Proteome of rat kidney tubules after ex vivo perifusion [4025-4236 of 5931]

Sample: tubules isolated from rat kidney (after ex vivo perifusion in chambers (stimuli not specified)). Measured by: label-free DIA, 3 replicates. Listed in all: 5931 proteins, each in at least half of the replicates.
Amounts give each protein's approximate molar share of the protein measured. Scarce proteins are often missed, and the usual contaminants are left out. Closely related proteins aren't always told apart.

Transmembrane protein 87A (Tmem87a) [A0A8I6GIL4]: 2.8 ppm
Fragile X messenger ribonucleoprotein 1 (Fmr1) [Q80WE1]: 2.8 ppm
Conserved oligomeric Golgi complex subunit 8 (Cog8) [A6IYY7]: 2.8 ppm
Kinesin-like protein (Kif3b) [D3ZI07]: 2.8 ppm
Replication protein A subunit (Rpa1) [Q7TP21]: 2.8 ppm
Mannosidase beta like (Manbal) [Q5BJY8]: 2.8 ppm, found in 2 of 3
Nuclear autoantigenic sperm protein (Nasp) [Q66HD3]: 2.8 ppm
non-specific serine/threonine protein kinase (Sik3) [A0A8I6A0T3]: 2.7 ppm
Rho/Rac guanine nucleotide exchange factor 18 (Arhgef18) [A0A8I6ALJ4]: 2.7 ppm
CCR4-NOT transcription complex, subunit 2 (Cnot2) [A0A0G2KB82]: 2.7 ppm
Calcium and integrin-binding protein 1 (Cib1) [Q9R010]: 2.7 ppm, found in 2 of 3
GPI inositol-deacylase (Pgap1) [Q765A7]: 2.7 ppm
Cyclin-dependent kinase 5 (Cdk5) [Q03114]: 2.7 ppm
Serum amyloid P-component (Apcs) [P23680]: 2.7 ppm
Testis expressed 2 (Tex2) [G3V9L1]: 2.7 ppm
N-acetylgalactosaminyltransferase 7 (Galnt7) [Q9R0C5]: 2.7 ppm
Dedicator of cytokinesis 6 (Dock6) [A0A0G2KAH4]: 2.7 ppm
Methylated-DNA--protein-cysteine methyltransferase (Mgmt) [P24528]: 2.7 ppm
non-specific serine/threonine protein kinase (Irak1) [A0A0G2JYX9]: 2.7 ppm
Glutamine-dependent NAD(+) synthetase (Nadsyn1) [Q812E8]: 2.7 ppm
Double PHD fingers 2 (Dpf2) [G3V8U3]: 2.7 ppm
S100 calcium binding protein A16 (S100a16) [A6J6P2]: 2.7 ppm
CD99 antigen-like protein 2 (Cd99l2) [Q8R1R5]: 2.7 ppm
Cleavage stimulation factor subunit 1 (Cstf1) [Q5BJQ6]: 2.7 ppm
Transcription initiation factor IIA subunit 1 (Gtf2a1) [O08949]: 2.7 ppm, found in 2 of 3
CWF19-like protein 1 (Cwf19l1) [D3Z863]: 2.7 ppm
Cyclin-dependent kinase 6 (Cdk6) [F1MA87]: 2.7 ppm
E3 ubiquitin-protein ligase (Dtx3l) [D3Z8X6]: 2.7 ppm
Similar to chromosome 1 open reading frame 50 (C5h1orf50) [D4A7G9]: 2.7 ppm
Nuclear receptor binding protein 1 (Nrbp1) [A0A8I6GDA0]: 2.6 ppm
Nitric oxide synthase 3 (Nos3) [Q62600]: 2.6 ppm
Leucine rich repeats and calponin homology domain containing 4 (Lrch4) [E9PSW6]: 2.6 ppm
KN motif and ankyrin repeat domains 1 (Kank1) [A0A8I6AL84]: 2.6 ppm
DENN domain containing 3 (Dennd3) [D4A2H4]: 2.6 ppm
DNA polymerase subunit gamma-1 (Polg) [Q9QYV8]: 2.6 ppm
Fam91a1 protein (Fam91a1) [B2RYP3]: 2.6 ppm
N-acetyl-alpha-glucosaminidase (Naglu) [D3ZZL3]: 2.6 ppm
Frizzled-1 (Fzd1) [Q08463]: 2.6 ppm
Synergin gamma (Synrg) [Q9JKC9]: 2.6 ppm
Negative elongation factor complex member B (Nelfb) [D4ACV0]: 2.6 ppm
Unconventional myosin-Va (Myo5a) [Q9QYF3]: 2.6 ppm
Serum paraoxonase/lactonase 3 (Pon3) [Q68FP2]: 2.6 ppm
SWI/SNF-related matrix-associated actin-dependent regulator of chromatin subfamily B member 1 (Smarcb1) [A0A8J8YH81]: 2.6 ppm
Amine oxidase [copper-containing] 3 (Aoc3) [O08590]: 2.6 ppm
UDP-N-acetylglucosamine transferase subunit ALG13 (Alg13) [Q5I0K7]: 2.6 ppm
RalA-binding protein 1 (Ralbp1) [Q62796]: 2.6 ppm
Leucine rich repeat containing 40 (Lrrc40) [G3V7I7]: 2.6 ppm
Protein tyrosine kinase 7 (Ptk7) [A0A8I6ALM9]: 2.6 ppm
Rab GTPase-binding effector protein 2 (Rabep2) [Q62835]: 2.6 ppm
PDZ and LIM domain protein 4 (Pdlim4) [P36202]: 2.6 ppm
N-alpha-acetyltransferase 35, NatC auxiliary subunit (Naa35) [Q6DKG0]: 2.6 ppm
DnaJ heat shock protein family (Hsp40) member C15 (Dnajc15) [D3ZCM4]: 2.6 ppm
Dyslexia susceptibility 2-like (KIAA0319l) [F1M4J1]: 2.6 ppm
Methyltransferase like 15 (Mettl15) [F7F172]: 2.6 ppm
Phosphorylated CTD interacting factor 1 (Pcif1) [D4A417]: 2.6 ppm
60 kDa lysophospholipase (Aspg) [O88202]: 2.6 ppm
Rho guanine nucleotide exchange factor 15 (Arhgef15) [A0A0G2JTU0]: 2.6 ppm
HECT-type E3 ubiquitin transferase (Ube3c) [D3ZHB7]: 2.6 ppm
Similar to microfibrillar-associated protein 1 (Mfap1al1) [A0A8I5ZMN0]: 2.6 ppm
TBC1 domain family, member 22a (Tbc1d22a) [A0A8I5ZPV1]: 2.6 ppm
Queuosine 5'-phosphate N-glycosylase/hydrolase (Qng1) [F7FM32]: 2.6 ppm
Receptor expression-enhancing protein 6 (Reep6) [Q5XI60]: 2.6 ppm
ubiquitinyl hydrolase 1 (Usp24) [F1LSM0]: 2.6 ppm
Craniofacial development protein 1 (Cfdp1) [Q75UQ2]: 2.5 ppm
Partitioning defective 3 homolog (Pard3) [Q9Z340]: 2.5 ppm
DnaJ heat shock protein family (Hsp40) member B1 (Dnajb1) [D3ZUU5]: 2.5 ppm
Galectin-3-binding protein (Lgals3bp) [O70513]: 2.5 ppm, found in 2 of 3
Junctional adhesion molecule 2 (Jam2) [Q3MHC0]: 2.5 ppm, found in 2 of 3
Neutral ceramidase (Asah2) [Q91XT9]: 2.5 ppm
Solute carrier family 12 member 4 (Slc12a4) [Q63632]: 2.5 ppm
Volume-regulated anion channel subunit LRRC8C (Lrrc8c) [Q498T9]: 2.5 ppm
Mannan-binding lectin serine protease 1 (Masp1) [Q8CHN8]: 2.5 ppm
RNA helicase (Ddx41) [A6KAR2]: 2.5 ppm
Adenylate cyclase type 6 (Adcy6) [Q03343]: 2.5 ppm
Dedicator of cytokinesis 4 (Dock4) [A0A8I5ZNR8]: 2.5 ppm
Peroxisomal biogenesis factor 3 (Pex3) [Q9JJK4]: 2.5 ppm
Nuclear factor NF-kappa-B p105 subunit (Nfkb1) [Q63369]: 2.5 ppm
Importin subunit alpha-5 (Kpna1) [P83953]: 2.5 ppm
Integrin-linked kinase-associated serine/threonine phosphatase 2C (Ilkap) [Q9Z1Z6]: 2.5 ppm
Oxysterol-binding protein (Osbpl3) [A0A8I6GM73]: 2.5 ppm
YTH domain-containing protein 1 (Ythdc1) [Q9QY02]: 2.5 ppm
Trafficking protein particle complex subunit 11 (Trappc11) [D3ZHI8]: 2.5 ppm
DENN domain containing 4C (Dennd4c) [A0A0G2K089]: 2.5 ppm
[Pyruvate dehydrogenase (acetyl-transferring)] kinase isozyme 1, mitochondrial (Pdk1) [Q63065]: 2.5 ppm, found in 2 of 3
Soluble calcium-activated nucleotidase 1 (Cant1) [Q8K4Y7]: 2.5 ppm
STAM-binding protein (Stambp) [Q8R424]: 2.5 ppm
Kelch domain containing 4 (Klhdc4) [D3ZU48]: 2.5 ppm
Protein kinase C eta type (Prkch) [Q64617]: 2.5 ppm, found in 2 of 3
Conserved oligomeric Golgi complex subunit 1 (Cog1) [A0A8I6AFV4]: 2.5 ppm
DIS3 homolog, exosome endoribonuclease and 3'-5' exoribonuclease (Dis3) [F7EPZ4]: 2.5 ppm
COUP transcription factor 2 (Nr2f2) [O09018]: 2.5 ppm
Pre-mRNA 3'-end-processing factor FIP1 (Fip1l1) [Q5U317]: 2.5 ppm
protein-tyrosine-phosphatase (Ptpro) [Q62797]: 2.5 ppm
Breakpoint cluster region protein (Bcr) [F1LXF1]: 2.5 ppm
Taperin (Tprn) [Q5XHX2]: 2.5 ppm
E3 ubiquitin-protein ligase BRE1B (Rnf40) [Q8CJB9]: 2.4 ppm
Cilia- and flagella-associated protein 36 (Cfap36) [Q4V8E4]: 2.4 ppm
Glycogen debranching enzyme (Agl) [D4AEH9]: 2.4 ppm
Nucleoporin NDC1 (Ndc1) [Q6AXN4]: 2.4 ppm
NHERF family PDZ scaffold protein 4 (Nherf4) [A0A8I6GHV2]: 2.4 ppm
Inter-alpha-trypsin inhibitor heavy chain H1 (Itih1) [F7EYX4]: 2.4 ppm
Golgin subfamily A member 4 (Golga4) [Q5U4E6]: 2.4 ppm
Guanine nucleotide-binding protein subunit alpha-12 (Gna12) [Q63210]: 2.4 ppm
Death-associated protein kinase 3 (Dapk3) [O88764]: 2.4 ppm
Guided entry of tail-anchored proteins factor 4 (Get4) [F1LXF5]: 2.4 ppm
RAB11 binding and LisH domain, coiled-coil and HEAT repeat containing (Relch) [A0A8I5ZRA1]: 2.4 ppm
UPF0449 protein C19orf25 homolog (Q6AY72): 2.4 ppm
Nucleosome assembly protein 1-like 1 (Nap1l1) [Q9Z2G8]: 2.4 ppm
BH3-interacting domain death agonist (Bid) [Q9JLT6]: 2.4 ppm
Agrin (Agrn) [P25304]: 2.4 ppm
Telomeric repeat-binding factor (Terf2) [D3ZJF7]: 2.4 ppm
DnaJ homolog subfamily B member 14 (Dnajb14) [A0A0G2JTM9]: 2.4 ppm
Protein tyrosine phosphatase, receptor type, K (Ptprk) [A0A8J8XMU1]: 2.4 ppm
Conserved oligomeric Golgi complex subunit 6 (Cog6) [Q68FP9]: 2.4 ppm
Zinc finger CCCH domain-containing protein 14 (Zc3h14) [Q7TMD5]: 2.4 ppm
Serine/threonine-protein kinase 10 (Stk10) [E9PTG8]: 2.4 ppm
Peroxisomal biogenesis factor 11 gamma (Pex11g) [D4AEJ6]: 2.4 ppm, found in 2 of 3
Plasmalemma vesicle-associated protein (Plvap) [Q9WV78]: 2.4 ppm
Phosphoribosyl pyrophosphate synthase-associated protein 1 (Prpsap1) [Q63468]: 2.4 ppm
Serine/threonine-protein kinase PRP4 homolog (Prp4k) [Q5RKH1]: 2.4 ppm
E3 ubiquitin-protein ligase (Itch) [A0A0G2K9T1]: 2.4 ppm
Tubulin-specific chaperone E (Tbce) [Q5FVQ9]: 2.4 ppm
Tumor necrosis factor receptor type 1-associated DEATH domain protein (Tradd) [D3ZZC5]: 2.4 ppm
Spectrin, alpha, erythrocytic 1 (Spta1) [D4A678]: 2.4 ppm
Zinc finger CCCH-type containing 4 (Zc3h4) [D3ZVW3]: 2.4 ppm
Nucleoporin 160 (Nup160) [D3ZBL6]: 2.4 ppm, found in 2 of 3
Dolichyl-phosphate-mannose--protein mannosyltransferase (Pomt2) [Q14U74]: 2.4 ppm
WD repeat domain phosphoinositide-interacting protein 3 (Wdr45b) [Q2MCP5]: 2.4 ppm
HECT domain E3 ubiquitin protein ligase 3 (Hectd3) [F1LVZ9]: 2.4 ppm
Glucocorticoid receptor (Nr3c1) [P06536]: 2.4 ppm
Filamin-A-interacting protein 1 (Filip1) [Q8K4T4]: 2.4 ppm
Palmitoyltransferase (Zdhhc14) [Q2TGJ5]: 2.4 ppm, found in 2 of 3
ADP-ribosylation factor GTPase-activating protein 1 (Arfgap1) [Q62848]: 2.4 ppm
A-kinase anchoring protein 17A (Akap17a) [F1MAF2]: 2.4 ppm
Cytoplasmic protein (Nck2) [D4A3M8]: 2.4 ppm
Golgi associated, gamma adaptin ear containing, ARF binding protein 1 (Gga1) [A0A8I6GLY6]: 2.3 ppm
Unc-119 lipid binding chaperone B (Unc119b) [A0A0G2K351]: 2.3 ppm
Bromodomain containing 7 (Brd7) [A0A0G2JTM7]: 2.3 ppm
Lipase maturation factor (Lmf1) [A0A8I6ABF2]: 2.3 ppm
Peptidyl-prolyl cis-trans isomerase G (Ppig) [O55035]: 2.3 ppm
Methionine aminopeptidase (Metap1d) [G3V670]: 2.3 ppm
Delta(14)-sterol reductase TM7SF2 (Tm7sf2) [A6HZC6]: 2.3 ppm
Inner mitochondrial membrane peptidase subunit 2 (Immp2l) [A0A8I6A7I6]: 2.3 ppm
ATP-dependent RNA helicase DHX29 (Dhx29) [D3ZHW0]: 2.3 ppm
Peroxidasin (Pxdn) [A0A0G2JWB6]: 2.3 ppm
Histone acetyltransferase KAT7 (Kat7) [Q810T5]: 2.3 ppm
Inactive phospholipase C-like protein 1 (Plcl1) [Q62688]: 2.3 ppm
Steroid receptor RNA activator 1 (Sra1) [Q6QGW5]: 2.3 ppm, found in 2 of 3
RAB GTPase activating protein 1-like (Rabgap1l) [A0A8I6G9C0]: 2.3 ppm
Cohesin subunit SA (Stag1) [A0A8I6ADB5]: 2.3 ppm
7-methylguanosine phosphate-specific 5'-nucleotidase (Nt5c3b) [Q6AYP7]: 2.3 ppm
Polysaccharide biosynthesis domain containing 1 (Pbdc1) [A0A8I6GM43]: 2.3 ppm, found in 2 of 3
RILP-like protein 2 (Rilpl2) [Q6AYA0]: 2.3 ppm
RWD domain-containing protein 1 (Rwdd1) [Q99ND9]: 2.3 ppm, found in 2 of 3
Prolow-density lipoprotein receptor-related protein 1 (Lrp1) [G3V928]: 2.3 ppm
Protein FAM98A (Fam98a) [Q5FWT1]: 2.3 ppm
Conserved oligomeric Golgi complex subunit 2 (Cog2) [D3ZT01]: 2.3 ppm
Apolipoprotein L 11a (Apol11a) [F1M512]: 2.3 ppm
DENN domain containing 6A (Dennd6a) [D4A544]: 2.3 ppm
BAG family molecular chaperone regulator 5 (Bag5) [Q5QJC9]: 2.3 ppm
TBC1 domain containing kinase (Tbck) [A0A0G2K9Q0]: 2.3 ppm
Collagen alpha-1(XI) chain (Col11a1) [P20909]: 2.3 ppm
Eosinophil peroxidase (Epx) [D3ZSY4]: 2.3 ppm
GDP-mannose pyrophosphorylase B (Gmppb) [D4A746]: 2.3 ppm
Debranching RNA lariats 1 (Dbr1) [A6I2E0]: 2.3 ppm
Coiled-coil domain-containing protein 134 (Ccdc134) [Q5M862]: 2.3 ppm
Calcium uptake protein 1, mitochondrial (Micu1) [Q6P6Q9]: 2.3 ppm
ATP binding cassette subfamily C member 10 (Abcc10) [D3ZX04]: 2.3 ppm
Collagen and calcium binding EGF domains 1 (Ccbe1) [A0A8I6AR48]: 2.3 ppm
Integrin beta (Itgb8) [A0A0G2JVU1]: 2.3 ppm
Synaptojanin-1 (Synj1) [Q62910]: 2.3 ppm
C2 calcium-dependent domain containing 2 (C2cd2) [A6IQH6]: 2.3 ppm
Insulin-like growth factor-binding protein 5 (Igfbp5) [P24594]: 2.3 ppm
LEM domain containing 3 (Lemd3) [A0A8I6GK62]: 2.2 ppm
Deoxyribonuclease TATDN1 (Tatdn1) [A0A8I6AHP3]: 2.2 ppm
Pleckstrin homology and RhoGEF domain containing G3 (Plekhg3) [D3ZA21]: 2.2 ppm
Bcl-2-like protein 2 (Bcl2l2) [O88996]: 2.2 ppm
DnaJ homolog subfamily C member 25 (Dnajc25) [Q5BJW9]: 2.2 ppm
Tissue factor (F3) [P42533]: 2.2 ppm
NEDD8-activating enzyme E1 catalytic subunit (Uba3) [Q99MI7]: 2.2 ppm
Integrator complex subunit 12 (Ints12) [Q68FR3]: 2.2 ppm
Hook microtubule-tethering protein 2 (Hook2) [E9PTX3]: 2.2 ppm
Mitogen activated protein kinase kinase kinase 2 (Map3k2) [F1M9D0]: 2.2 ppm
Golgi associated, gamma adaptin ear containing, ARF binding protein 2 (Gga2) [A0A8I6AE91]: 2.2 ppm
Desmoplakin (Dsp) [F1LMV6]: 2.2 ppm
Phosphoinositide-3-kinase adaptor protein 1 (Pik3ap1) [F1M784]: 2.2 ppm
Egl nine homolog 1 (Egln1) [P59722]: 2.2 ppm
Zinc finger RNA-binding protein (Zfr) [Q562A2]: 2.2 ppm
Transmembrane protein 63a (Tmem63a) [A0A0G2JVY4]: 2.2 ppm
Sperm-associated antigen 7 (Spag7) [D3ZCG4]: 2.2 ppm
U4/U6 small nuclear ribonucleoprotein Prp3 (Prpf3) [A0A0G2JTI7]: 2.2 ppm
Cold-inducible RNA-binding protein (Cirbp) [P60825]: 2.2 ppm
MAP7 domain-containing protein 1 (Map7d1) [A0A8I5ZM56]: 2.2 ppm
RNA methyltransferase (Mepce) [G3V656]: 2.2 ppm
Activating signal cointegrator 1 complex subunit 1 (Ascc1) [G3V619]: 2.2 ppm
Similar to mKIAA1522 protein (Nhsl3) [A0A8I6B5N9]: 2.2 ppm
EGF-containing fibulin-like extracellular matrix protein 1 (Efemp1) [O35568]: 2.2 ppm
Calcium uptake protein 3, mitochondrial (Micu3) [A0A8I6A2H6]: 2.2 ppm
Gap junction alpha-5 protein (Gja5) [P28234]: 2.2 ppm
NF-kappa-B essential modulator (Ikbkg) [Q6TMG5]: 2.2 ppm
Polycomb complex protein BMI-1 (Bmi1) [A6JM95]: 2.2 ppm
Ubiquitin carboxyl-terminal hydrolase MINDY-1 (Mindy1) [Q5BJQ2]: 2.2 ppm
Nuclear factor 1 A-type (Nfia) [P09414]: 2.2 ppm
Hsp70-binding protein 1 (Hspbp1) [Q6IMX7]: 2.2 ppm
Insulin-like growth factor 1 receptor (Igf1r) [P24062]: 2.2 ppm
CTTNBP2 N-terminal like (Cttnbp2nl) [D4A8X8]: 2.2 ppm
Phosphatase and actin regulator 2 (Phactr2) [P62025]: 2.2 ppm
DNA-directed RNA polymerase II subunit RPB7 (Polr2g) [P62489]: 2.2 ppm, found in 2 of 3
Phosphatidylinositol 4-phosphate 5-kinase type-1 alpha (Pip5k1a) [D3ZSI8]: 2.2 ppm
Thyroid hormone receptor interactor 11 (Trip11) [D4ABD7]: 2.2 ppm
Angiopoietin-like 3 (Angptl3) [F7FHP0]: 2.1 ppm
Periplakin (Ppl) [D4A5T8]: 2.1 ppm